## PC 17:1_22:6

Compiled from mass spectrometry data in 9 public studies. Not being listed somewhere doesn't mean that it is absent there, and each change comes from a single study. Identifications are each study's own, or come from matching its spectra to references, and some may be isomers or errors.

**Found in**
heart (Mus musculus) | 3 studies
liver (Mus musculus) | 2 studies
skeletal muscle (Danio rerio) | 1 study
MIA PaCa-2 cells (Homo sapiens) | 1 study
kidney (Mus musculus) | 1 study
skeletal muscle (Mus musculus) | 1 study
optic tectum (Xenopus laevis) | 1 study

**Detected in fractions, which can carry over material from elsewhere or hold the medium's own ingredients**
skeletal muscle, mitochondria (Mus musculus) | 1 study

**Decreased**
skeletal muscle of 8-10 week old male C57BL/6J mice; Fads2 knockout vs wild type: 1.5-fold (n=3)